# Glycine max GSTU18, glutathione transferase

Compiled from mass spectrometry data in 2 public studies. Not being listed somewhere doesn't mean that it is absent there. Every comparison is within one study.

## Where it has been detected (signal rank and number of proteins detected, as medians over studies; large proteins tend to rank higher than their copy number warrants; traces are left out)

• tofu	rank 140 of 1300 (1 study)
• miso (microbial community with Glycine max)	rank 170 of 1200 (1 study)
• alternative protein food	rank 380 of 4300 (1 study)